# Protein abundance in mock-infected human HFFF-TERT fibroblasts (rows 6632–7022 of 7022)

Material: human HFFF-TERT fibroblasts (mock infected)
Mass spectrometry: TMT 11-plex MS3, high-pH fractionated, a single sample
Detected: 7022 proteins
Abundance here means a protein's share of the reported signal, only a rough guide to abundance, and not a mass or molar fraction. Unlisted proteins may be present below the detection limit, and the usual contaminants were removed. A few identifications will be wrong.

IRF2BP2 (Interferon regulatory factor 2-binding protein 2): 7.8 ppm; MLLT11 (Protein AF1q): 7.8 ppm; BUD13 (BUD13 homolog): 7.8 ppm; CPS1 (Carbamoyl-phosphate synthase [ammonia], mitochondrial): 7.8 ppm; LRRC14 (Leucine-rich repeat-containing protein 14): 7.8 ppm; SOX12 (Transcription factor SOX-12): 7.8 ppm; ASAP3 (Arf-GAP with SH3 domain, ANK repeat and PH domain-containing protein 3): 7.8 ppm; REEP6 (Receptor expression-enhancing protein 6): 7.8 ppm; ANKRD12 (Ankyrin repeat domain-containing protein 12): 7.7 ppm; PHLPP2 (PH domain leucine-rich repeat-containing protein phosphatase 2): 7.7 ppm; LIPA (Lysosomal acid lipase/cholesteryl ester hydrolase): 7.7 ppm; MITD1 (MIT domain-containing protein 1): 7.7 ppm; CNOT8 (CCR4-NOT transcription complex subunit 8): 7.7 ppm; BLTP1 (Bridge-like lipid transfer protein family member 1): 7.7 ppm; HDDC3 (Guanosine-3',5'-bis(diphosphate) 3'-pyrophosphohydrolase MESH1): 7.7 ppm; MAMLD1 (Mastermind-like domain-containing protein 1): 7.7 ppm; CDC20 (Cell division cycle protein 20 homolog): 7.6 ppm; MVB12B (Multivesicular body subunit 12B): 7.6 ppm; ATP11A (Phospholipid-transporting ATPase IH): 7.6 ppm; VMA22 (Vacuolar ATPase assembly protein VMA22): 7.6 ppm; SUPT20H (Transcription factor SPT20 homolog): 7.6 ppm; ATG4A (Cysteine protease ATG4A): 7.6 ppm; DTNBP1 (Dysbindin): 7.6 ppm; TRIM11 (E3 ubiquitin-protein ligase TRIM11): 7.6 ppm; NUDT3 (Diphosphoinositol polyphosphate phosphohydrolase 1): 7.6 ppm; GDF15 (Growth/differentiation factor 15): 7.6 ppm; BRPF3 (Bromodomain and PHD finger-containing protein 3): 7.5 ppm.
ZMYM1 (Zinc finger MYM-type protein 1): 7.5 ppm; CACHD1 (VWFA and cache domain-containing protein 1): 7.5 ppm; POLR2I (DNA-directed RNA polymerase II subunit RPB9): 7.5 ppm; ZNF414 (Zinc finger protein 414): 7.5 ppm; TNFRSF10D (Tumor necrosis factor receptor superfamily member 10D): 7.5 ppm; STRIP2 (Striatin-interacting protein 2): 7.5 ppm; SHQ1 (Protein SHQ1 homolog): 7.5 ppm; SLC16A2 (Monocarboxylate transporter 8): 7.5 ppm; BCS1L (Mitochondrial chaperone BCS1): 7.4 ppm; TFEB (Transcription factor EB): 7.4 ppm; MED10 (Mediator of RNA polymerase II transcription subunit 10): 7.4 ppm; ARMC10 (Armadillo repeat-containing protein 10): 7.4 ppm; HMGXB3 (HMG domain-containing protein 3): 7.4 ppm; FBXO45 (F-box/SPRY domain-containing protein 1): 7.4 ppm; TAF5L (TAF5-like RNA polymerase II p300/CBP-associated factor-associated factor 65 kDa subunit 5L): 7.4 ppm; TFAP2C (Transcription factor AP-2 gamma): 7.3 ppm; TXNRD3 (Thioredoxin reductase 3): 7.3 ppm; PHF8 (Histone lysine demethylase PHF8): 7.3 ppm; CDC25C (M-phase inducer phosphatase 3): 7.3 ppm; PCGF5 (Polycomb group RING finger protein 5): 7.3 ppm; TSEN15 (tRNA-splicing endonuclease subunit Sen15): 7.3 ppm; FBXW5 (F-box/WD repeat-containing protein 5): 7.3 ppm; OFD1 (Centriole and centriolar satellite protein OFD1): 7.3 ppm; TNRC6C (Trinucleotide repeat-containing gene 6C protein): 7.3 ppm; SMG5 (Nonsense-mediated mRNA decay factor SMG5): 7.3 ppm; SVEP1 (Sushi, von Willebrand factor type A, EGF and pentraxin domain-containing protein 1): 7.3 ppm; ATG10 (Ubiquitin-like-conjugating enzyme ATG10): 7.3 ppm.
ATP10D (Phospholipid-transporting ATPase VD): 7.3 ppm; MMTAG2 (Multiple myeloma tumor-associated protein 2): 7.3 ppm; QNG1 (Queuosine 5'-phosphate N-glycosylase/hydrolase): 7.3 ppm; PRMT7 (Protein arginine N-methyltransferase 7): 7.2 ppm; EPHB4 (Ephrin type-B receptor 4): 7.2 ppm; DNAL1 (Dynein axonemal light chain 1): 7.2 ppm; LIN9 (Protein lin-9 homolog): 7.2 ppm; CFAP20 (Cilia- and flagella-associated protein 20): 7.2 ppm; CPTP (Ceramide-1-phosphate transfer protein): 7.2 ppm; CXXC5 (CXXC-type zinc finger protein 5): 7.2 ppm; NSUN6 (tRNA (cytosine(72)-C(5))-methyltransferase NSUN6): 7.2 ppm; KRCC1 (Lysine-rich coiled-coil protein 1): 7.2 ppm; DEF6 (Differentially expressed in FDCP 6 homolog): 7.1 ppm; SPIRE1 (Protein spire homolog 1): 7.1 ppm; IRF2 (Interferon regulatory factor 2): 7.1 ppm; SNAP25 (Synaptosomal-associated protein 25): 7.1 ppm; ADCY3 (Adenylate cyclase type 3): 7.1 ppm; ITPRIPL2 (Inositol 1,4,5-trisphosphate receptor-interacting protein-like 2): 7 ppm; GEM (GTP-binding protein GEM): 7 ppm; STMN3 (Stathmin-3): 7 ppm; MAFG (Transcription factor MafG): 7 ppm; VPS26C (Vacuolar protein sorting-associated protein 26C): 7 ppm; EFCAB7 (EF-hand calcium-binding domain-containing protein 7): 7 ppm; NEIL2 (Endonuclease 8-like 2): 6.9 ppm; FRA10AC1 (Protein FRA10AC1): 6.9 ppm; EEF1A1 (Elongation factor 1-alpha 1): 6.9 ppm; VHL (von Hippel-Lindau disease tumor suppressor): 6.9 ppm.
DPH1 (2-(3-amino-3-carboxypropyl)histidine synthase subunit 1): 6.9 ppm; UST (Uronyl 2-sulfotransferase): 6.9 ppm; SAMD1 (Sterile alpha motif domain-containing protein 1): 6.9 ppm; HFE (Hereditary hemochromatosis protein): 6.9 ppm; MACIR (Macrophage immunometabolism regulator): 6.9 ppm; PKNOX1 (Homeobox protein PKNOX1): 6.9 ppm; SKAP2 (Src kinase-associated phosphoprotein 2): 6.9 ppm; GLRX2 (Glutaredoxin-2, mitochondrial): 6.9 ppm; PCMTD1 (Protein-L-isoaspartate O-methyltransferase domain-containing protein 1): 6.9 ppm; ICE1 (Little elongation complex subunit 1): 6.9 ppm; C2CD2L (Phospholipid transfer protein C2CD2L): 6.8 ppm; CIAO3 (Cytosolic iron-sulfur assembly component 3): 6.8 ppm; CLGN (Calmegin): 6.8 ppm; SAMD8 (Sphingomyelin synthase-related protein 1): 6.8 ppm; BORCS8 (BLOC-1-related complex subunit 8): 6.8 ppm; NYNRIN (Protein NYNRIN): 6.8 ppm; GATC (Glutamyl-tRNA(Gln) amidotransferase subunit C, mitochondrial): 6.8 ppm; CENPT (Centromere protein T): 6.8 ppm; USP3 (Ubiquitin carboxyl-terminal hydrolase 3): 6.8 ppm; SNRNP48 (U11/U12 small nuclear ribonucleoprotein 48 kDa protein): 6.8 ppm; ANAPC2 (Anaphase-promoting complex subunit 2): 6.7 ppm; BEND3 (BEN domain-containing protein 3): 6.7 ppm; ITGB1BP1 (Integrin beta-1-binding protein 1): 6.7 ppm; SINHCAF (SIN3-HDAC complex-associated factor): 6.7 ppm; BRI3BP (BRI3-binding protein): 6.7 ppm; CEPT1 (Choline/ethanolaminephosphotransferase 1): 6.7 ppm; C15orf40 (UPF0235 protein C15orf40): 6.7 ppm.
FANCD2 (Fanconi anemia group D2 protein): 6.7 ppm; MEIS2 (Homeobox protein Meis2): 6.7 ppm; LSM5 (U6 snRNA-associated Sm-like protein LSm5): 6.6 ppm; TMEM154 (Transmembrane protein 154): 6.6 ppm; PIK3CD (Phosphatidylinositol 4,5-bisphosphate 3-kinase catalytic subunit delta isoform): 6.6 ppm; RFX7 (DNA-binding protein RFX7): 6.6 ppm; ACTR6 (Actin-related protein 6): 6.6 ppm; BTBD10 (BTB/POZ domain-containing protein 10): 6.6 ppm; THAP4 (Peroxynitrite isomerase THAP4): 6.5 ppm; ZNF394 (Zinc finger protein 394): 6.5 ppm; DACT3 (Dapper homolog 3): 6.5 ppm; STRADA (STE20-related kinase adapter protein alpha): 6.5 ppm; CARD10 (Caspase recruitment domain-containing protein 10): 6.5 ppm; ATXN1L (Ataxin-1-like): 6.5 ppm; NOL4L (Nucleolar protein 4-like): 6.5 ppm; TRIM27 (Zinc finger protein RFP): 6.5 ppm; LCMT2 (tRNA wybutosine-synthesizing protein 4): 6.5 ppm; ALKBH6 (Probable RNA/DNA demethylase ALKBH6): 6.5 ppm; TNNI3K (Serine/threonine-protein kinase TNNI3K): 6.4 ppm; EME1 (Structure-specific endonuclease subunit EME1): 6.4 ppm; KDM4A (Lysine-specific demethylase 4A): 6.4 ppm; NDFIP2 (NEDD4 family-interacting protein 2): 6.4 ppm; BBS9 (Protein PTHB1): 6.4 ppm; PPP1R3G (Protein phosphatase 1 regulatory subunit 3G): 6.4 ppm; TICAM1 (TIR domain-containing adapter molecule 1): 6.4 ppm; RECQL4 (ATP-dependent DNA helicase Q4): 6.4 ppm; TUB (Tubby protein homolog): 6.4 ppm.
TNFRSF12A (Tumor necrosis factor receptor superfamily member 12A): 6.4 ppm; ARHGAP32 (Rho GTPase-activating protein 32): 6.4 ppm; WDR83 (WD repeat domain-containing protein 83): 6.4 ppm; MED19 (Mediator of RNA polymerase II transcription subunit 19): 6.4 ppm; PANK2 (Pantothenate kinase 2, mitochondrial): 6.3 ppm; CASP8AP2 (CASP8-associated protein 2): 6.3 ppm; RAB20 (Ras-related protein Rab-20): 6.3 ppm; SPNS1 (Protein spinster homolog 1): 6.3 ppm; HOXA10 (Homeobox protein Hox-A10): 6.3 ppm; YY1AP1 (YY1-associated protein 1): 6.3 ppm; IL18 (Interleukin-18): 6.3 ppm; ADAMTS2 (A disintegrin and metalloproteinase with thrombospondin motifs 2): 6.2 ppm; LAMTOR3 (Ragulator complex protein LAMTOR3): 6.2 ppm; HES1 (Transcription factor HES-1): 6.2 ppm; FAM210A (Protein FAM210A): 6.2 ppm; FBXO4 (F-box only protein 4): 6.2 ppm; TTC7B (Tetratricopeptide repeat protein 7B): 6.2 ppm; SZT2 (KICSTOR complex protein SZT2): 6.1 ppm; ARHGAP22 (Rho GTPase-activating protein 22): 6.1 ppm; DDX60 (Probable ATP-dependent RNA helicase DDX60): 6.1 ppm; RAP2A (Ras-related protein Rap-2a): 6.1 ppm; TGIF1 (Homeobox protein TGIF1): 6.1 ppm; BLOC1S4 (Biogenesis of lysosome-related organelles complex 1 subunit 4): 6.1 ppm; ARL13B (ADP-ribosylation factor-like protein 13B): 6.1 ppm; DISC1 (Disrupted in schizophrenia 1 protein): 6.1 ppm; SH2B1 (SH2B adapter protein 1): 6.1 ppm; PRKD3 (Serine/threonine-protein kinase D3): 6.1 ppm.
DERL2 (Derlin-2): 6.1 ppm; TMED8 (Protein TMED8): 6 ppm; BNC2 (Zinc finger protein basonuclin-2): 6 ppm; TOB2 (Protein Tob2): 6 ppm; LYST (Lysosomal-trafficking regulator): 6 ppm; RNF11 (RING finger protein 11): 6 ppm; NAAA (N-acylethanolamine-hydrolyzing acid amidase): 6 ppm; CNOT6L (CCR4-NOT transcription complex subunit 6-like): 6 ppm; ANKRD52 (Serine/threonine-protein phosphatase 6 regulatory ankyrin repeat subunit C): 6 ppm; NGRN (Neugrin): 5.9 ppm; MLLT6 (Protein AF-17): 5.9 ppm; RAP1A (Ras-related protein Rap-1A): 5.9 ppm; ING4 (Inhibitor of growth protein 4): 5.9 ppm; AMBRA1 (Activating molecule in BECN1-regulated autophagy protein 1): 5.8 ppm; TREX1 (Three-prime repair exonuclease 1): 5.8 ppm; MED26 (Mediator of RNA polymerase II transcription subunit 26): 5.8 ppm; GMEB2 (Glucocorticoid modulatory element-binding protein 2): 5.8 ppm; ERAL1 (GTPase Era, mitochondrial): 5.8 ppm; ELF2 (ETS-related transcription factor Elf-2): 5.8 ppm; PARP12 (Protein mono-ADP-ribosyltransferase PARP12): 5.8 ppm; PLCD3 (1-phosphatidylinositol 4,5-bisphosphate phosphodiesterase delta-3): 5.8 ppm; TAF9 (Transcription initiation factor TFIID subunit 9): 5.7 ppm; PTPMT1 (Phosphatidylglycerophosphatase and protein-tyrosine phosphatase 1): 5.7 ppm; CRADD (Death domain-containing protein CRADD): 5.7 ppm; LMTK2 (Serine/threonine-protein kinase LMTK2): 5.7 ppm; ZFPM2 (Zinc finger protein ZFPM2): 5.7 ppm; AFG1L (AFG1-like ATPase): 5.7 ppm.
KIAA0586 (Protein TALPID3): 5.7 ppm; GPBP1 (Vasculin): 5.7 ppm; HDAC8 (Histone deacetylase 8): 5.6 ppm; ZNF521 (Zinc finger protein 521): 5.6 ppm; SFXN4 (Sideroflexin-4): 5.6 ppm; RARA (Retinoic acid receptor alpha): 5.6 ppm; SH3BP5 (SH3 domain-binding protein 5): 5.6 ppm; C1orf43 (Protein C1orf43): 5.6 ppm; PLEKHG3 (Pleckstrin homology domain-containing family G member 3): 5.6 ppm; EPC2 (Enhancer of polycomb homolog 2): 5.6 ppm; PKP4 (Plakophilin-4): 5.6 ppm; TTC3 (E3 ubiquitin-protein ligase TTC3): 5.6 ppm; ATP9B (Probable phospholipid-transporting ATPase IIB): 5.5 ppm; ZNF24 (Zinc finger protein 24): 5.5 ppm; RXYLT1 (Ribitol-5-phosphate xylosyltransferase 1): 5.5 ppm; SMYD4 (Protein-lysine N-methyltransferase SMYD4): 5.5 ppm; RNF41 (E3 ubiquitin-protein ligase NRDP1): 5.5 ppm; CAMKMT (Calmodulin-lysine N-methyltransferase): 5.5 ppm; LRP12 (Low-density lipoprotein receptor-related protein 12): 5.4 ppm; FASTKD3 (FAST kinase domain-containing protein 3, mitochondrial): 5.4 ppm; MLYCD (Malonyl-CoA decarboxylase, mitochondrial): 5.4 ppm; ARRDC1 (Arrestin domain-containing protein 1): 5.4 ppm; ZNF507 (Zinc finger protein 507): 5.4 ppm; CRTC1 (CREB-regulated transcription coactivator 1): 5.4 ppm; NOL3 (Nucleolar protein 3): 5.3 ppm; SREBF2 (Sterol regulatory element-binding protein 2): 5.3 ppm; PTGIS (Prostacyclin synthase): 5.3 ppm.
ZBTB17 (Zinc finger and BTB domain-containing protein 17): 5.3 ppm; ADAT1 (tRNA-specific adenosine deaminase 1): 5.3 ppm; CNTRL (Centriolin): 5.3 ppm; ZFHX4 (Zinc finger homeobox protein 4): 5.2 ppm; UBE2T (Ubiquitin-conjugating enzyme E2 T): 5.2 ppm; ING3 (Inhibitor of growth protein 3): 5.2 ppm; WTIP (Wilms tumor protein 1-interacting protein): 5.2 ppm; SAMD5 (Sterile alpha motif domain-containing protein 5): 5.2 ppm; FLI1 (Friend leukemia integration 1 transcription factor): 5.2 ppm; SORBS1 (Sorbin and SH3 domain-containing protein 1): 5.2 ppm; MUS81 (Structure-specific endonuclease subunit MUS81): 5.1 ppm; CCNY (Cyclin-Y): 5.1 ppm; KNL1 (Outer kinetochore KNL1 complex subunit KNL1): 5.1 ppm; FKRP (Ribitol 5-phosphate transferase FKRP): 5.1 ppm; BARD1 (BRCA1-associated RING domain protein 1): 5.1 ppm; AURKB (Aurora kinase B): 5 ppm; KAT2A (Histone acetyltransferase KAT2A): 5 ppm; RDH10 (Retinol dehydrogenase 10): 4.9 ppm; RHPN2 (Rhophilin-2): 4.9 ppm; TPCN1 (Two pore channel protein 1): 4.9 ppm; VMP1 (Vacuole membrane protein 1): 4.9 ppm; TOPORS (E3 ubiquitin-protein ligase Topors): 4.9 ppm; PPARD (Peroxisome proliferator-activated receptor delta): 4.8 ppm; EVA1B (Protein eva-1 homolog B): 4.8 ppm; PAN2 (PAN2-PAN3 deadenylation complex catalytic subunit PAN2): 4.8 ppm; RPS6KB2 (Ribosomal protein S6 kinase beta-2): 4.8 ppm; CEP76 (Centrosomal protein of 76 kDa): 4.8 ppm.
USP30 (Ubiquitin carboxyl-terminal hydrolase 30): 4.8 ppm; FKTN (Ribitol-5-phosphate transferase FKTN): 4.8 ppm; JAM3 (Junctional adhesion molecule C): 4.7 ppm; SETD9 (SET domain-containing protein 9): 4.7 ppm; VEGFA (Vascular endothelial growth factor A, long form): 4.7 ppm; POLR3K (DNA-directed RNA polymerase III subunit RPC10): 4.7 ppm; MAP3K1 (Mitogen-activated protein kinase kinase kinase 1): 4.7 ppm; MYO19 (Unconventional myosin-XIX): 4.7 ppm; WDR24 (GATOR2 complex protein WDR24): 4.7 ppm; MEX3C (RNA-binding E3 ubiquitin-protein ligase MEX3C): 4.7 ppm; DERL1 (Derlin-1): 4.6 ppm; DCLRE1C (Protein artemis): 4.6 ppm; UBAC2 (Ubiquitin-associated domain-containing protein 2): 4.6 ppm; COQ6 (Ubiquinone biosynthesis monooxygenase COQ6, mitochondrial): 4.5 ppm; DYNC2I2 (Cytoplasmic dynein 2 intermediate chain 2): 4.5 ppm; KCTD18 (BTB/POZ domain-containing protein KCTD18): 4.5 ppm; C1RL (Complement C1r subcomponent-like protein): 4.5 ppm; TSHZ3 (Teashirt homolog 3): 4.5 ppm; AMACR (Alpha-methylacyl-CoA racemase): 4.5 ppm; PCDHGA10 (Protocadherin gamma-A10): 4.5 ppm; FAAP100 (Fanconi anemia core complex-associated protein 100): 4.5 ppm; AEBP1 (Adipocyte enhancer-binding protein 1): 4.5 ppm; GATB (Glutamyl-tRNA(Gln) amidotransferase subunit B, mitochondrial): 4.5 ppm; ADCY6 (Adenylate cyclase type 6): 4.5 ppm; MAU2 (MAU2 chromatid cohesion factor homolog): 4.4 ppm; ELK1 (ETS domain-containing protein Elk-1): 4.4 ppm; SLC25A36 (Solute carrier family 25 member 36): 4.4 ppm.
ARHGAP20 (Rho GTPase-activating protein 20): 4.4 ppm; NLRX1 (NLR family member X1): 4.4 ppm; TOB1 (Protein Tob1): 4.4 ppm; NEDD9 (Enhancer of filamentation 1): 4.3 ppm; MRPL23 (Large ribosomal subunit protein uL23m): 4.3 ppm; DOT1L (Histone-lysine N-methyltransferase, H3 lysine-79 specific): 4.3 ppm; MKRN4P (Putative E3 ubiquitin-protein ligase makorin-4): 4.3 ppm; ANGEL2 (Protein angel homolog 2): 4.3 ppm; REPIN1 (DNA-binding protein REPIN1): 4.3 ppm; CORIN (Atrial natriuretic peptide-converting enzyme): 4.3 ppm; IFT25 (Intraflagellar transport protein 25 homolog): 4.3 ppm; HDHD3 (Haloacid dehalogenase-like hydrolase domain-containing protein 3): 4.3 ppm; CCDC28A (Coiled-coil domain-containing protein 28A): 4.3 ppm; NUDT19 (Acyl-coenzyme A diphosphatase NUDT19): 4.3 ppm; FAM219B (Protein FAM219B): 4.3 ppm; KMT2B (Histone-lysine N-methyltransferase 2B): 4.2 ppm; MTF2 (Metal-response element-binding transcription factor 2): 4.2 ppm; ZNF771 (Zinc finger protein 771): 4.2 ppm; CCDC28B (Coiled-coil domain-containing protein 28B): 4.2 ppm; PRXL2B (Prostamide/prostaglandin F synthase): 4.2 ppm; MIER3 (Mesoderm induction early response protein 3): 4.2 ppm; ABCD4 (Lysosomal cobalamin transporter ABCD4): 4.2 ppm; PRMT2 (Protein arginine N-methyltransferase 2): 4.2 ppm; POLG2 (DNA polymerase subunit gamma-2): 4.2 ppm; SH3BP2 (SH3 domain-binding protein 2): 4.2 ppm; MIS18BP1 (Mis18-binding protein 1): 4.2 ppm; JAK3 (Tyrosine-protein kinase JAK3): 4.1 ppm.
PEX6 (Peroxisomal ATPase PEX6): 4.1 ppm; AIRIM (AFG2-interacting ribosome maturation factor): 4 ppm; KLF3 (Krueppel-like factor 3): 4 ppm; DUSP6 (Dual specificity protein phosphatase 6): 4 ppm; FANCB (Fanconi anemia group B protein): 4 ppm; NRIP1 (Nuclear receptor-interacting protein 1): 4 ppm; PNMA2 (Paraneoplastic antigen Ma2): 4 ppm; COX11 (Cytochrome c oxidase assembly protein COX11, mitochondrial): 4 ppm; AMDHD2 (N-acetylglucosamine-6-phosphate deacetylase): 4 ppm; FOXM1 (Forkhead box protein M1): 4 ppm; APBB1 (Amyloid beta precursor protein binding family B member 1): 3.9 ppm; SIX4 (Homeobox protein SIX4): 3.9 ppm; KLHL21 (Kelch-like protein 21): 3.9 ppm; USP9Y (Ubiquitin carboxyl-terminal hydrolase 9Y): 3.9 ppm; MCOLN1 (Mucolipin-1): 3.9 ppm; APOL6 (Apolipoprotein L6): 3.9 ppm; SPRED1 (Sprouty-related, EVH1 domain-containing protein 1): 3.8 ppm; UXT (Protein UXT): 3.8 ppm; NFE2L1 (Endoplasmic reticulum membrane sensor NFE2L1): 3.8 ppm; TMEM59 (Transmembrane protein 59): 3.7 ppm; RNF6 (E3 ubiquitin-protein ligase RNF6): 3.7 ppm; APEX2 (DNA-(apurinic or apyrimidinic site) endonuclease 2): 3.7 ppm; RRN3 (RNA polymerase I-specific transcription initiation factor RRN3): 3.7 ppm; GLI3 (Transcriptional activator GLI3): 3.7 ppm; PFKFB4 (6-phosphofructo-2-kinase/fructose-2,6-bisphosphatase 4): 3.7 ppm; DNLZ (DNL-type zinc finger protein): 3.7 ppm; PPTC7 (Protein phosphatase PTC7 homolog): 3.7 ppm.
TENT2 (Poly(A) RNA polymerase GLD2): 3.7 ppm; SIVA1 (Apoptosis regulatory protein Siva): 3.7 ppm; PRDM5 (PR domain zinc finger protein 5): 3.7 ppm; USP46 (Ubiquitin carboxyl-terminal hydrolase 46): 3.6 ppm; SNPH (Syntaphilin): 3.6 ppm; ZC3H12A (Endoribonuclease ZC3H12A): 3.6 ppm; APBA3 (Amyloid-beta A4 precursor protein-binding family A member 3): 3.6 ppm; ENTPD7 (Ectonucleoside triphosphate diphosphohydrolase 7): 3.6 ppm; ATPAF2 (ATP synthase mitochondrial F1 complex assembly factor 2): 3.5 ppm; VSIG10 (V-set and immunoglobulin domain-containing protein 10): 3.5 ppm; TCF7L1 (Transcription factor 7-like 1): 3.5 ppm; FGD6 (FYVE, RhoGEF and PH domain-containing protein 6): 3.5 ppm; NSUN4 (5-cytosine rRNA methyltransferase NSUN4): 3.5 ppm; TRIM23 (E3 ubiquitin-protein ligase TRIM23): 3.5 ppm; ZNF282 (Zinc finger protein 282): 3.4 ppm; CDCA7L (Cell division cycle-associated 7-like protein): 3.4 ppm; PTX3 (Pentraxin-related protein PTX3): 3.4 ppm; POTEI (POTE ankyrin domain family member I): 3.4 ppm; SUV39H2 (Histone-lysine N-methyltransferase SUV39H2): 3.3 ppm; SELENOF (Selenoprotein F): 3.2 ppm; PROSER1 (Proline and serine-rich protein 1): 3.2 ppm; HOMER1 (Homer protein homolog 1): 3.2 ppm; CPAP (Centrosomal P4.1-associated protein): 3.2 ppm; PPP3CC (Serine/threonine-protein phosphatase 2B catalytic subunit gamma isoform): 3.1 ppm; RCBTB2 (RCC1 and BTB domain-containing protein 2): 3.1 ppm; FAM83D (Protein FAM83D): 3.1 ppm; STARD4 (StAR-related lipid transfer protein 4): 3.1 ppm.
TRIM14 (Tripartite motif-containing protein 14): 3 ppm; SCAND1 (SCAN domain-containing protein 1): 3 ppm; EID1 (EP300-interacting inhibitor of differentiation 1): 3 ppm; TMEM248 (Transmembrane protein 248): 3 ppm; METTL25 (Probable methyltransferase-like protein 25): 3 ppm; PER1 (Period circadian protein homolog 1): 2.9 ppm; WASH6P (WAS protein family homolog 6): 2.8 ppm; KCTD17 (BTB/POZ domain-containing protein KCTD17): 2.8 ppm; SGO2 (Shugoshin 2): 2.7 ppm; IRAK3 (Interleukin-1 receptor-associated kinase 3): 2.7 ppm; SEPSECS (O-phosphoseryl-tRNA(Sec) selenium transferase): 2.7 ppm; TSR3 (18S rRNA aminocarboxypropyltransferase): 2.7 ppm; RGS17 (Regulator of G-protein signaling 17): 2.6 ppm; CENPH (Centromere protein H): 2.6 ppm; NBPF19 (NBPF family member NBPF19): 2.6 ppm; BBS2 (BBSome complex member BBS2): 2.6 ppm; NME6 (Nucleoside diphosphate kinase 6): 2.6 ppm; EFEMP1 (EGF-containing fibulin-like extracellular matrix protein 1): 2.6 ppm; FOXC2 (Forkhead box protein C2): 2.6 ppm; ZKSCAN8 (Zinc finger protein with KRAB and SCAN domains 8): 2.5 ppm; CORO2A (Coronin-2A): 2.5 ppm; KIF18A (Kinesin-like protein KIF18A): 2.5 ppm; FBH1 (F-box DNA helicase 1): 2.5 ppm; AMER1 (APC membrane recruitment protein 1): 2.4 ppm; ZNF768 (Zinc finger protein 768): 2.4 ppm; MED21 (Mediator of RNA polymerase II transcription subunit 21): 2.2 ppm; CDC25B (M-phase inducer phosphatase 2): 2.2 ppm.
SYT11 (Synaptotagmin-11): 2.1 ppm; RASGRF2 (Ras-specific guanine nucleotide-releasing factor 2): 2.1 ppm; ERRFI1 (ERBB receptor feedback inhibitor 1): 2 ppm; GFOD2 (Glucose-fructose oxidoreductase domain-containing protein 2): 1.9 ppm; TIGD2 (Tigger transposable element-derived protein 2): 1.9 ppm; BDP1 (Transcription factor TFIIIB component B'' homolog): 1.6 ppm; RLIM (E3 ubiquitin-protein ligase RLIM): 1.6 ppm; RGP1 (RAB6A-GEF complex partner protein 2): 1.6 ppm; TMEM94 (Transmembrane protein 94): 1.5 ppm; CCNC (Cyclin-C): 1.5 ppm; PNMA1 (Paraneoplastic antigen Ma1): 1.4 ppm; CLSPN (Claspin): 1.2 ppm; RNF187 (E3 ubiquitin-protein ligase RNF187): 1.1 ppm.